Protein abundance in Escherichia coli K-12 MG1655 carrying rnpA49 and the lon E240K suppressor, grown at 30 °C [1-454 of 1819]

RNase P is the essential ribozyme–protein enzyme that trims the 5' end of precursor tRNAs. In E. coli its protein subunit is encoded by rnpA, and the rnpA49 allele (R46H) makes cells temperature-sensitive. This strain is an rnpA49 mutant that picked up a spontaneous E240K substitution in Lon, the major ATP-dependent protease, which partly relieves the defect. Whole cells grown at the permissive temperature of 30 °C were lysed and their proteins measured.

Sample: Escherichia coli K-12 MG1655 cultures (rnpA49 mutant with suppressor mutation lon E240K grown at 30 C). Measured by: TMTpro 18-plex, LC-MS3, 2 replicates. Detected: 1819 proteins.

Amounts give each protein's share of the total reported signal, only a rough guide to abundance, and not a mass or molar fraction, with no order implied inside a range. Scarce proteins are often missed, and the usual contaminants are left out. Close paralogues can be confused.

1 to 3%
- Elongation factor G (fusA) [C4ZUJ5]
- Glyceraldehyde-3-phosphate dehydrogenase A (gapA) [P0A9B2]
- Chaperonin GroEL (groEL) [C5A1D5]
- Elongation factor Tu 2 (tufB) [P0CE48]

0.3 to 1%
- Biotin carboxylase (accC) [P24182]
- Isocitrate lyase (aceA) [P0A9G6]
- Pyruvate dehydrogenase E1 component (aceE) [P0AFG8]
- Dihydrolipoyllysine-residue acetyltransferase component of pyruvate dehydrogenase complex (aceF) [P06959]
- Aconitate hydratase B (acnB) [P36683]
- Bifunctional aldehyde-alcohol dehydrogenase AdhE (adhE) [P0A9Q7]
- Adenylate kinase (adk) [B1XFR1]
- Alkyl hydroperoxide reductase subunit F (ahpF) [P35340]
- Alanine--tRNA ligase (alaS) [P00957]
- Aspartate--tRNA ligase (aspS) [B1XHD4]
- Chaperone protein ClpB (clpB) [P63284]
- Cold shock protein CspA (cspA) [P0A9X9]
- Purine nucleoside phosphorylase DeoD-type (deoD) [C4ZT66]
- Chaperone protein DnaK (dnaK) [P0A6Y8]
- ATP-dependent zinc metalloprotease FtsH (ftsH) [P0AAI3]
- Glutamine--tRNA ligase (glnS) [C4ZWF6]
- Glycine--tRNA ligase beta subunit (glyS) [C4ZXE9]
- 6-phosphogluconate dehydrogenase, decarboxylating (gnd) [P00350]
- Isocitrate dehydrogenase [NADP] (icd) [P08200]
- Translation initiation factor IF-2 (infB) [B1XGY0]
- Cysteine desulfurase IscS (iscS) [C4ZXA5]
- Lon protease (lon) [P0A9M0]
- Maltose/maltodextrin-binding periplasmic protein (malE) [P0AEX9]
- Maltodextrin phosphorylase (malP) [P00490]
- Formate acetyltransferase 1 (pflB) [P09373]
- Polyribonucleotide nucleotidyltransferase (pnp) [C4ZSQ5]
- Inorganic pyrophosphatase (ppa) [P0A7A9]
- Periplasmic chaperone PpiD (ppiD) [P0ADY1]
- Phosphoenolpyruvate-protein phosphotransferase (ptsI) [P08839]
- Pyruvate kinase I (pykF) [P0AD61]
- Large ribosomal subunit protein uL1 (rplA) [P0A7L0]
- Large ribosomal subunit protein uL5 (rplE) [B1X6G0]
- Large ribosomal subunit protein bL9 (rplI) [B1XDV3]
- Large ribosomal subunit protein uL11 (rplK) [P0A7J7]
- Large ribosomal subunit protein bL12 (rplL) [C5A0S6]
- Large ribosomal subunit protein uL15 (rplO) [C4ZUF6]
- Large ribosomal subunit protein bL17 (rplQ) [B1X6E6]
- Large ribosomal subunit protein bL21 (rplU) [C4ZSS5]
- Large ribosomal subunit protein uL22 (rplV) [B1X6G6]
- Large ribosomal subunit protein bL28 (rpmB) [P0A7M2]
- DNA-directed RNA polymerase subunit beta (rpoB) [B1XBY9]
- DNA-directed RNA polymerase subunit beta' (rpoC) [B1XBZ0]
- RNA polymerase sigma factor RpoD (rpoD) [P00579]
- Small ribosomal subunit protein uS5 (rpsE) [P0A7W1]
- Small ribosomal subunit protein uS7 (rpsG) [B1X6J1]
- Small ribosomal subunit protein uS19 (rpsS) [P0A7U3]
- Small ribosomal subunit protein bS20 (rpsT) [C4ZPU9]
- Transaldolase B (talB) [P0A870]
- Trigger factor (tig) [B1XFM4]
- Transketolase 1 (tktA) [P27302]
- Tryptophanase (tnaA) [B1X9T7]
- Valine--tRNA ligase (valS) [P07118]

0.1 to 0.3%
- Malate synthase A (aceB) [P08997]
- Acetate kinase (ackA) [P0A6A3]
- Aconitate hydratase A (acnA) [P25516]
- Acyl carrier protein (acpP) [C4ZS34]
- Multidrug efflux pump subunit AcrA (acrA) [P0AE06]
- Multidrug efflux pump subunit AcrB (acrB) [P31224]
- Alkyl hydroperoxide reductase C (ahpC) [P0AE08]
- Lactaldehyde dehydrogenase (aldA) [P25553]
- Arginine--tRNA ligase (argS) [B1XHE4]
- Phospho-2-dehydro-3-deoxyheptonate aldolase, Phe-sensitive (aroG) [P0AB91]
- Aspartate ammonia-lyase (aspA) [P0AC38]
- Aspartate aminotransferase (aspC) [P00509]
- ATP synthase subunit b (atpF) [P0ABA0]
- ATP synthase gamma chain (atpG) [B1X9W1]
- Betaine aldehyde dehydrogenase (betB) [P17445]
- Carbamoyl phosphate synthase large chain (carB) [P00968]
- ATP-dependent Clp protease ATP-binding subunit ClpA (clpA) [P0ABH9]
- PTS system glucose-specific EIIA component (crr) [P69783]
- Cold shock-like protein CspC (cspC) [P0A9Y6]
- Cold shock-like protein CspE (cspE) [P0A972]
- Cytochrome bd-I ubiquinol oxidase subunit 1 (cydA) [P0ABJ9]
- Cysteine synthase A (cysK) [P0ABK5]
- D-alanyl-D-alanine carboxypeptidase DacA (dacA) [P0AEB2]
- Periplasmic serine endoprotease DegP (degP) [P0C0V0]
- Periplasmic pH-dependent serine endoprotease DegQ (degQ) [P39099]
- Phosphopentomutase (deoB) [B1XFJ3]
- Deoxyribose-phosphate aldolase (deoC) [B1XFJ1]
- GTPase Der (der) [C4ZX86]
- Quinone-dependent D-lactate dehydrogenase (dld) [P06149]
- Chromosomal replication initiator protein DnaA (dnaA) [P03004]
- Dipeptide-binding protein (dppA) [P23847]
- DNA protection during starvation protein (dps) [C4ZXY4]
- Thiol:disulfide interchange protein DsbA (dsbA) [P0AEG4]
- Energy-dependent translational throttle protein EttA (ettA) [P0A9W3]
- 3-hydroxydecanoyl-[acyl-carrier-protein] dehydratase (fabA) [B1X8Q8]
- 3-oxoacyl-[acyl-carrier-protein] synthase 1 (fabB) [P0A953]
- Malonyl CoA-acyl carrier protein transacylase (fabD) [P0AAI9]
- Formate dehydrogenase-O major subunit (fdoG) [P32176]
- Fe(3+) dicitrate transport protein FecA (fecA) [P13036]
- FKBP-type 22 kDa peptidyl-prolyl cis-trans isomerase (fklB) [P0A9L3]
- FKBP-type peptidyl-prolyl cis-trans isomerase FkpA (fkpA) [P45523]
- Ribosome-recycling factor (frr) [B1XD41]
- 4-aminobutyrate aminotransferase GabT (gabT) [P22256]
- D-tagatose-1,6-bisphosphate aldolase subunit GatY (gatY) [B1X7I7]
- D-tagatose-1,6-bisphosphate aldolase subunit GatZ (gatZ) [C4ZSH9]
- Quinoprotein glucose dehydrogenase (gcd) [P15877]
- Aminomethyltransferase (gcvT) [P27248]
- UDP-galactopyranose mutase (glf) [P37747]
- Glutamine--fructose-6-phosphate aminotransferase [isomerizing] (glmS) [P17169]
- Glutamine synthetase (glnA) [P0A9C5]
- Glutamate synthase [NADPH] large chain (gltB) [P09831]
- Serine hydroxymethyltransferase (glyA) [P0A825]
- 2,3-bisphosphoglycerate-dependent phosphoglycerate mutase (gpmA) [B1X786]
- 2,3-bisphosphoglycerate-independent phosphoglycerate mutase (gpmI) [P37689]
- Transcription elongation factor GreA (greA) [P0A6W5]
- Protein GrpE (grpE) [P09372]
- Glutaredoxin 4 (grxD) [P0AC69]
- Modulator of FtsH protease HflC (hflC) [P0ABC3]
- Modulator of FtsH protease HflK (hflK) [P0ABC7]
- 1-(5-phosphoribosyl)-5-[(5-phosphoribosylamino)methylideneamino] imidazole-4-carboxamide isomerase (hisA) [P10371]
- Histidine biosynthesis bifunctional protein HisB (hisB) [P06987]
- Histidinol-phosphate aminotransferase (hisC) [B1X6V8]
- Histidinol dehydrogenase (hisD) [P06988]
- Imidazole glycerol phosphate synthase subunit HisF (hisF) [B1X6W2]
- ATP phosphoribosyltransferase (hisG) [P60757]
- Imidazole glycerol phosphate synthase subunit HisH (hisH) [P60595]
- Histidine--tRNA ligase (hisS) [B1XAY9]
- ATP-dependent RNA helicase HrpA (hrpA) [P43329]
- Chaperone protein HscA (hscA) [B1XB01]
- ATP-dependent protease ATPase subunit HslU (hslU) [P0A6H5]
- Chaperone protein HtpG (htpG) [P0A6Z3]
- DNA-binding protein HU-alpha (hupA) [P0ACF0]
- Integration host factor subunit alpha (ihfA) [P0A6X7]
- Isoleucine--tRNA ligase (ileS) [C4ZPV2]
- Translation initiation factor IF-3 (infC) [C4ZYI0]
- Iron-sulfur cluster assembly scaffold protein IscU (iscU) [P0ACD4]
- 4-hydroxy-3-methylbut-2-en-1-yl diphosphate synthase (flavodoxin) (ispG) [B1XAZ0]
- Catalase HPII (katE) [P21179]
- Catalase-peroxidase (katG) [B1XBA8]
- 2-amino-3-ketobutyrate coenzyme A ligase (kbl) [P0AB77]
- Potassium binding protein Kbp (kbp) [P0ADE6]
- 2-dehydro-3-deoxyphosphooctonate aldolase (kdsA) [P0A715]
- Elongation factor 4 (lepA) [C4ZYJ2]
- Leucine--tRNA ligase (leuS) [C4ZWC9]
- Penicillin-binding protein activator LpoA (lpoA) [P45464]
- LPS-assembly protein LptD (lptD) [P31554]
- Lysine--tRNA ligase (lysS) [P0A8N3]
- Malate dehydrogenase (mdh) [C4ZSX4]
- Glucans biosynthesis protein G (mdoG) [P33136]
- 5-methyltetrahydropteroyltriglutamate--homocysteine methyltransferase (metE) [P25665]
- Methionine--tRNA ligase (metG) [P00959]
- D-galactose/methyl-galactoside binding periplasmic protein MglB (mglB) [P0AEE5]
- Magnesium-transporting ATPase, P-type 1 (mgtA) [P0ABB8]
- Intermembrane phospholipid transport system binding protein MlaC (mlaC) [P0ADV7]
- tRNA uridine 5-carboxymethylaminomethyl modification enzyme MnmG (mnmG) [B1X9W9]
- Chromosome partition protein MukB (mukB) [B1X8M8]
- Respiratory nitrate reductase 1 alpha chain (narG) [P09152]
- Type II NADH:quinone oxidoreductase (ndh) [P00393]
- Oxygen-insensitive NAD(P)H nitroreductase (nfsB) [P38489]
- Ribonucleoside-diphosphate reductase 1 subunit alpha (nrdA) [P00452]
- NADH-quinone oxidoreductase subunit C/D (nuoC) [B1X8Z8]
- Periplasmic oligopeptide-binding protein OppA (oppA) [P23843]
- Peroxiredoxin OsmC (osmC) [P0C0L2]
- Osmotically-inducible protein Y (osmY) [P0AFH8]
- DNA topoisomerase 4 subunit A (parC) [P0AFI2]
- Cytosol aminopeptidase (pepA) [P68767]
- Peptidase B (pepB) [C4ZX98]
- Cytosol non-specific dipeptidase (pepD) [P15288]
- Aminopeptidase N (pepN) [P04825]
- ATP-dependent 6-phosphofructokinase isozyme 1 (pfkA) [B1XB82]
- Glucose-6-phosphate isomerase (pgi) [B1XC24]
- Phosphoglucomutase (pgm) [P36938]
- Phenylalanine--tRNA ligase beta subunit (pheT) [P07395]
- Metalloprotease PmbA (pmbA) [P0AFK0]
- DNA polymerase I (polA) [P00582]
- Spermidine/putrescine-binding periplasmic protein (potD) [P0AFK9]
- Pyruvate dehydrogenase [ubiquinone] (poxB) [P07003]
- Phosphoenolpyruvate carboxylase (ppc) [P00864]
- Phosphoenolpyruvate synthase (ppsA) [P23538]
- Tail-specific protease (prc) [P23865]
- Peptide chain release factor 2 (prfB) [B1XEH8]
- Oligopeptidase A (prlC) [P27298]
- Pyrroline-5-carboxylate reductase (proC) [P0A9L8]
- Proline/betaine transporter (proP) [P0C0L7]
- RNA chaperone ProQ (proQ) [P45577]
- Proline--tRNA ligase (proS) [C4ZRT7]
- Glycine betaine/proline betaine transport system ATP-binding protein ProV (proV) [P14175]
- CDP-diacylglycerol--serine O-phosphatidyltransferase PssA (pssA) [P23830]
- Phosphate acetyltransferase (pta) [P0A9M8]
- PTS system glucose-specific EIICB component (ptsG) [P69786]
- Phosphocarrier protein HPr (ptsH) [P0AA04]
- Adenylosuccinate synthetase (purA) [B1XDS8]
- Adenylosuccinate lyase (purB) [P0AB89]
- Pyruvate kinase II (pykA) [P21599]
- Aspartate carbamoyltransferase catalytic subunit (pyrB) [P0A786]
- CTP synthase (pyrG) [B1XDJ0]
- Ribosome-binding factor A (rbfA) [B1XGX9]
- Protein RecA (recA) [P0A7G6]
- Glucose-1-phosphate thymidylyltransferase 1 (rfbA) [P37744]
- dTDP-glucose 4,6-dehydratase 1 (rfbB) [P37759]
- ATP-dependent RNA helicase RhlB (rhlB) [C4ZZ48]
- ATP-dependent RNA helicase RhlE (rhlE) [P25888]
- Ribosomal RNA large subunit methyltransferase K/L (rlmL) [B1X8Q2]
- Dual-specificity RNA methyltransferase RlmN (rlmN) [P36979]
- Ribosomal large subunit pseudouridine synthase B (rluB) [P37765]
- Ribosomal large subunit pseudouridine synthase C (rluC) [P0AA39]
- Exoribonuclease 2 (rnb) [P30850]
- Ribonuclease E (rne) [P21513]
- Ribonuclease R (rnr) [P21499]
- Large ribosomal subunit protein uL10 (rplJ) [C5A0S5]
- Large ribosomal subunit protein uL14 (rplN) [B1X6G2]
- Large ribosomal subunit protein uL16 (rplP) [C4ZUG8]
- Large ribosomal subunit protein bL20 (rplT) [B1XG23]
- Large ribosomal subunit protein uL23 (rplW) [P0ADZ0]
- Large ribosomal subunit protein uL24 (rplX) [C4ZUG4]
- Large ribosomal subunit protein bL27 (rpmA) [P0A7L8]
- Large ribosomal subunit protein uL30 (rpmD) [P0AG51]
- Large ribosomal subunit protein bL31 (rpmE) [C5A0A3]
- DNA-directed RNA polymerase subunit omega (rpoZ) [C4ZXP1]
- Small ribosomal subunit protein uS3 (rpsC) [C4ZUG9]
- Small ribosomal subunit protein bS6 (rpsF) [B1XDV1]
- Small ribosomal subunit protein uS9 (rpsI) [P0A7X3]
- Small ribosomal subunit protein uS10 (rpsJ) [B1X6H2]
- Small ribosomal subunit protein uS11 (rpsK) [B1X6E9]
- Small ribosomal subunit protein uS12 (rpsL) [P0A7S3]
- Small ribosomal subunit protein uS14 (rpsN) [B1X6F9]
- Small ribosomal subunit protein bS16 (rpsP) [P0A7T3]
- Small ribosomal subunit protein bS18 (rpsR) [B1XDV2]
- Ribosomal silencing factor RsfS (rsfS) [P0AAT6]
- Protein translocase subunit SecD (secD) [P0AG90]
- Serine--tRNA ligase (serS) [C4ZQ19]
- Superoxide dismutase [Mn] (sodA) [P00448]
- Biosynthetic arginine decarboxylase (speA) [P21170]
- Agmatinase (speB) [P60651]
- Dihydrolipoyllysine-residue succinyltransferase component of 2-oxoglutarate dehydrogenase complex (sucB) [P0AFG6]
- Succinate--CoA ligase [ADP-forming] subunit beta (sucC) [P0A836]
- Succinate--CoA ligase [ADP-forming] subunit alpha (sucD) [P0AGE9]
- Nus factor SuhB (suhB) [P0ADG4]
- Chaperone SurA (surA) [P0ABZ6]
- Transaldolase A (talA) [P0A867]
- Sec-independent protein translocase protein TatA (tatA) [P69428]
- L-cystine-binding protein TcyJ (tcyJ) [P0AEM9]
- tRNA sulfurtransferase (thiI) [B1XF11]
- Bifunctional aspartokinase/homoserine dehydrogenase 1 (thrA) [P00561]
- Transketolase 2 (tktB) [P33570]
- DNA topoisomerase 1 (topA) [P06612]
- Thiol peroxidase (tpx) [P0A862]
- tRNA-cytidine(32) 2-sulfurtransferase (ttcA) [C4ZV92]
- Universal stress protein E (uspE) [P0AAC0]
- ATP-binding protein Uup (uup) [P43672]
- Beta-1,6-galactofuranosyltransferase WbbI (wbbI) [P37749]
- Aldehyde reductase YahK (yahK) [P75691]
- Nucleotide-binding protein YajQ (yajQ) [P0A8E7]
- Probable ATP-binding protein YbiT (ybiT) [P0A9U3]
- Ribosome-binding ATPase YchF (ychF) [P0ABU2]
- Probable pyruvate-flavodoxin oxidoreductase (ydbK) [P52647]
- Protein YdgA (ydgA) [P77804]
- Protein YdgH (ydgH) [P76177]
- Probable transcriptional regulatory protein YebC (yebC) [P0A8A0]
- Alpha-2-macroglobulin (yfhM) [P76578]
- Uncharacterized tRNA/rRNA methyltransferase YfiF (yfiF) [P0AGJ5]
- tRNA-modifying protein YgfZ (ygfZ) [B1XEI5]
- Uncharacterized oxidoreductase YghA (yghA) [P0AG84]
- Protein YgiW (ygiW) [P0ADU5]
- Protein YhgF (yhgF) [P46837]
- Endoribonuclease YicC (yicC) [P23839]
- UPF0337 protein YjbJ (yjbJ) [P68206]
- Glucose-6-phosphate 1-dehydrogenase (zwf) [P0AC53]

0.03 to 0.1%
- Acetyl-coenzyme A carboxylase carboxyl transferase subunit alpha (accA) [B1XD54]
- Biotin carboxyl carrier protein of acetyl-CoA carboxylase (accB) [P0ABD8]
- Acetyl-coenzyme A carboxylase carboxyl transferase subunit beta (accD) [B1X927]
- Acetyl-coenzyme A synthetase (acs) [P27550]
- Alcohol dehydrogenase, propanol-preferring (adhP) [P39451]
- Glucose-1-phosphatase (agp) [P19926]
- Aldehyde dehydrogenase B (aldB) [P37685]
- Adenine phosphoribosyltransferase (apt) [B1XFQ6]
- Argininosuccinate synthase (argG) [C4ZSR2]
- Lysine/arginine/ornithine-binding periplasmic protein (argT) [P09551]
- Putative ABC transporter arginine-binding protein 2 (artI) [P30859]
- Asparagine--tRNA ligase (asnS) [P0A8M0]
- Outer membrane protein assembly factor BamB (bamB) [P77774]
- Outer membrane protein assembly factor BamD (bamD) [P0AC02]
- 6-phospho-beta-glucosidase BglA (bglA) [Q46829]
- Periplasmic beta-glucosidase (bglX) [P33363]
- Vitamin B12 transporter BtuB (btuB) [P06129]
- Thioredoxin/glutathione peroxidase BtuE (btuE) [P06610]
- NAD(P)H dehydrogenase (quinone) (BWG_0858) [C4ZQD2]
- ATP-dependent Clp protease ATP-binding subunit ClpX (clpX) [C4ZTJ5]
- Magnesium and cobalt efflux protein CorC (corC) [P0AE78]
- Cold shock-like protein CspB (cspB) [P36995]
- Cytochrome bo(3) ubiquinol oxidase subunit 2 (cyoA) [P0ABJ1]
- Sulfite reductase [NADPH] hemoprotein beta-component (cysI) [P17846]
- Sulfite reductase [NADPH] flavoprotein alpha-component (cysJ) [P38038]
- Thiosulfate-binding protein (cysP) [P16700]
- Cysteine--tRNA ligase (cysS) [C4ZUX4]
- Cell division protein DamX (damX) [P11557]
- 4-hydroxy-tetrahydrodipicolinate synthase (dapA) [P0A6L2]
- Dual-action ribosomal maturation protein DarP (darP) [C4ZRA8]
- Inner membrane lipoprotein DcrB (dcrB) [P0AEE1]
- Thymidine phosphorylase (deoA) [P07650]
- Methylglyoxal reductase DkgA (dkgA) [Q46857]
- Chaperone protein DnaJ (dnaJ) [B1XBE0]
- Beta sliding clamp (dnaN) [P0A988]
- DNA polymerase III subunit tau (dnaX) [P06710]
- Outer membrane lipoprotein DolP (dolP) [P64596]
- Thiol:disulfide interchange protein DsbC (dsbC) [P0AEG6]
- tRNA-dihydrouridine(20/20a) synthase (dusA) [P32695]
- CinA-like protein (ECDH10B_2409) [B1X8W2]
- Iron uptake system component EfeO (efeO) [P0AB24]
- Protein ElaB (elaB) [P0AEH5]
- Multidrug export protein EmrA (emrA) [P27303]
- Enterobactin synthase component B (entB) [P0ADI4]
- GTPase Era (era) [B1XB40]
- 3-hydroxyacyl-[acyl-carrier-protein] dehydratase FabZ (fabZ) [C4ZRS2]
- Fructose-bisphosphate aldolase class 1 (fbaB) [P0A991]
- Signal recognition particle protein (ffh) [P0AGD7]
- Ferrichrome outer membrane transporter/phage receptor (fhuA) [P06971]
- GTP cyclohydrolase 1 (folE) [B1X7P1]
- Fumarate reductase flavoprotein subunit (frdA) [P00363]
- PTS system fructose-specific EIIB'BC component (fruA) [P20966]
- Multiphosphoryl transfer protein (fruB) [P69811]
- Signal recognition particle receptor FtsY (ftsY) [P10121]
- Cell division protein FtsZ (ftsZ) [P0A9A6]
- Ferric uptake regulation protein (fur) [P0A9A9]
- Succinate-semialdehyde dehydrogenase [NADP(+)] GabD (gabD) [P25526]
- Galactitol 1-phosphate 5-dehydrogenase (gatD) [P0A9S3]
- Malate synthase G (glcB) [P37330]
- Glycogen phosphorylase (glgP) [P0AC86]
- Phosphoglucosamine mutase (glmM) [C4ZSR5]
- Glutamine-binding periplasmic protein (glnH) [P0AEQ3]
- Citrate synthase (gltA) [P0ABH7]
- Glycine--tRNA ligase alpha subunit (glyQ) [P00960]
- Glutathione reductase (gor) [P06715]
- GTPase HflX (hflX) [P25519]
- ADP-L-glycero-D-manno-heptose-6-epimerase (hldD) [B1X953]
- Bifunctional protein HldE (hldE) [P76658]
- Type I restriction enzyme EcoKI methylase subunit (hsdM) [P08957]
- Integration host factor subunit beta (ihfB) [B1X852]
- Inhibitor of vertebrate lysozyme (ivy) [P0AD59]
- Signal peptidase I (lepB) [P00803]
- DNA ligase (ligA) [P15042]
- Leucine-responsive regulatory protein (lrp) [P0ACJ0]
- Low specificity L-threonine aldolase (ltaE) [P75823]
- Lysine--tRNA ligase, heat inducible (lysU) [P0A8N5]
- NADP-dependent malic enzyme (maeB) [P76558]
- Mannose-6-phosphate isomerase (manA) [P00946]
- Methionine aminopeptidase (map) [P0AE18]
- Methionine synthase (metH) [P13009]
- Transcription-repair-coupling factor (mfd) [P30958]
- tRNA-2-methylthio-N(6)-dimethylallyladenosine synthase (miaB) [P0AEI1]
- Probable septum site-determining protein MinC (minC) [B1XA63]
- Molybdate-binding protein ModA (modA) [P37329]
- Penicillin-binding protein 1B (mrcB) [P02919]
- Cell shape-determining protein MreB (mreB) [P0A9X4]
- Iron-sulfur cluster carrier protein (mrp) [P0AF08]
- Mannitol-1-phosphate 5-dehydrogenase (mtlD) [C4ZXJ1]
- Chromosome partition protein MukF (mukF) [C4ZQ48]
- UDP-N-acetylglucosamine 1-carboxyvinyltransferase (murA) [P0A749]
- UDP-N-acetylmuramoyl-L-alanyl-D-glutamate--2,6-diaminopimelate ligase (murE) [P22188]
- NH(3)-dependent NAD(+) synthetase (nadE) [C4ZZ96]
- PTS system N-acetylglucosamine-specific EIICBA component (nagE) [P09323]
- Beta-hexosaminidase (nagZ) [C4ZS47]
- Nitrate/nitrite response regulator protein NarL (narL) [P0AF28]
- Oxygen-insensitive NADPH nitroreductase (nfsA) [P17117]
- Fe/S biogenesis protein NfuA (nfuA) [P63020]
- NADH-quinone oxidoreductase subunit F (nuoF) [P31979]
- Transcription antitermination protein NusB (nusB) [B1XF04]
- GTPase ObgE/CgtA (obgE) [P42641]
- Outer membrane porin C (ompC) [P06996]
- Oligopeptide transport ATP-binding protein OppF (oppF) [P77737]
- Pantothenate synthetase (panC) [C4ZRM6]
- Gamma-aminobutyraldehyde dehydrogenase (patD) [P77674]
- Poly(A) polymerase I (pcnB) [P0ABF1]
- Erythronate-4-phosphate dehydrogenase (pdxB) [C4ZVL3]
- Pyridoxine 5'-phosphate synthase (pdxJ) [P0A794]
- Xaa-Pro dipeptidase (pepQ) [P21165]
- Peptidase T (pepT) [C4ZS67]
- ATP-dependent 6-phosphofructokinase isozyme 2 (pfkB) [P06999]
- Phenylalanine--tRNA ligase alpha subunit (pheS) [C4ZYH6]
- NAD(P) transhydrogenase subunit alpha (pntA) [P07001]
- NAD(P) transhydrogenase subunit beta (pntB) [P0AB67]
- Peptidyl-prolyl cis-trans isomerase B (ppiB) [P23869]
- Pyrimidine/purine nucleotide 5'-monophosphate nucleosidase (ppnN) [P0ADR8]
- Intermembrane transport protein PqiB (pqiB) [P43671]
- Ribosomal protein uL3 glutamine methyltransferase (prmB) [P39199]
- Gamma-glutamyl phosphate reductase (proA) [B1XDY6]
- Glycine betaine/proline betaine-binding periplasmic protein (proX) [P0AFM2]
- Bifunctional purine biosynthesis protein PurH (purH) [C5A0U7]
- Phosphoribosylformylglycinamidine synthase (purL) [P15254]
- Bifunctional protein PutA (putA) [P09546]
- Dihydroorotase (pyrC) [C4ZS02]
- Quinone oxidoreductase 1 (qorA) [P28304]
- Ribose import binding protein RbsB (rbsB) [P02925]
- Riboflavin biosynthesis protein RibD (ribD) [P25539]
- 2-iminobutanoate/2-iminopropanoate deaminase (ridA) [P0AF93]
- 23S rRNA 5-hydroxycytidine C2501 synthase (rlhA) [P76104]
- Ribosomal RNA large subunit methyltransferase M (rlmM) [C4ZZW1]
- Ribonuclease 3 (rnc) [P0A7Y0]
- Ribosomal protein uL16 3-hydroxylase (roxA) [P27431]
- Ribose-5-phosphate isomerase A (rpiA) [P0A7Z0]
- Small ribosomal subunit biogenesis GTPase RsgA (rsgA) [C5A1F5]
- Ribosomal RNA small subunit methyltransferase G (rsmG) [B1X9W8]
- L-serine dehydratase 2 (sdaB) [P30744]
- Serine transporter SdaC (sdaC) [P0AAD6]
- Succinate dehydrogenase flavoprotein subunit (sdhA) [P0AC41]
- Protein translocase subunit SecY (secY) [P0AGA2]
- Selenide, water dikinase (selD) [P16456]
- Phosphoserine aminotransferase (serC) [P23721]
- Superoxide dismutase [Cu-Zn] (sodC) [P0AGD1]
- Bifunctional (p)ppGpp synthase/hydrolase SpoT (spoT) [P0AG24]
- Periplasmic chaperone Spy (spy) [P77754]
- ATP-dependent RNA helicase SrmB (srmB) [P21507]
- Soluble pyridine nucleotide transhydrogenase (sthA) [C5A0R1]
- 2-oxoglutarate dehydrogenase E1 component (sucA) [P0AFG3]
- Translocation and assembly module subunit TamB (tamB) [P39321]
- Threonine synthase (thrC) [P00934]
- Tol-Pal system protein TolA (tolA) [P19934]
- Tol-Pal system protein TolB (tolB) [C4ZWL5]
- Outer membrane protein TolC (tolC) [P02930]
- Tol-Pal system protein TolQ (tolQ) [P0ABU9]
- tRNA uridine(34) hydroxylase (trhO) [B1X9G8]
- tRNA hydroxylation protein P (trhP) [P76403]
- tRNA pseudouridine synthase B (truB) [P60340]
- Thioredoxin reductase (trxB) [P0A9P4]
- tRNA N6-adenosine threonylcarbamoyltransferase (tsaD) [B1XG69]
- Tyrosine--tRNA ligase (tyrS) [B1XFU9]
- Ubiquinone/menaquinone biosynthesis C-methyltransferase UbiE (ubiE) [P0A887]
- Uridine phosphorylase (udp) [P12758]
- Uracil phosphoribosyltransferase (upp) [P0A8F0]
- USG-1 protein (usg) [P08390]
- UvrABC system protein A (uvrA) [P0A698]
- Mannonate dehydratase (uxuA) [C4ZT10]
- UDP-N-acetylglucosamine 2-epimerase (wecB) [P27828]
- Chain length determinant protein (wzzB) [P76372]
- PhoH-like protein (ybeZ) [P0A9K3]
- Uncharacterized protein YcbX (ycbX) [P75863]
- Large ribosomal RNA subunit accumulation protein YceD (yceD) [P0AB28]
- Uncharacterized lipoprotein YdcL (ydcL) [P64451]
- Bifunctional polyhydroxybutyrate synthase / ABC transporter periplasmic binding protein (ydcS) [P76108]
- Oxidoreductase YdhF (ydhF) [P76187]
- Protein YdhQ (ydhQ) [P77552]
- Serine/threonine kinase YeaG (yeaG) [P0ACY3]
- Uncharacterized protein YffS (yffS) [P76550]
- Ancillary SecYEG translocon subunit (yfgM) [P76576]
- Purine nucleoside phosphorylase YfiH (yfiH) [P33644]
- Probable Fe(2+)-trafficking protein (yggX) [C5A0N1]
- Putative acid--amine ligase YgiC (ygiC) [P0ADT5]
- Inorganic triphosphatase (ygiF) [P30871]
- Uncharacterized protein YgiM (ygiM) [P0ADT8]
- Probable quinol monooxygenase YgiN (ygiN) [P0ADU2]
- UPF0313 protein YgiQ (ygiQ) [Q46861]
- Probable ATP-binding protein YheS (yheS) [P63389]
- Uncharacterized protein YibN (yibN) [P0AG27]
- Uncharacterized protein YjaG (yjaG) [P32680]
- Uncharacterized protein YjgR (yjgR) [P39342]
- Uncharacterized protein YncE (yncE) [P76116]
- Protein YqjC (yqjC) [P42616]
- Uncharacterized protein YqjD (yqjD) [P64581]

The most abundant proteins are translation factors (EF-G, EF-Tu, IF-2), ribosomal proteins, glycolytic and pyruvate dehydrogenase enzymes (GapA, PykF, AceE, AceF) and chaperones (GroEL, DnaK, trigger factor, ClpB). Lon itself is readily detected, so the E240K substitution does not remove the protein. Maltose-system proteins such as MalE and MalP are also prominent. Values are each protein's share of the total measured signal, not absolute amounts.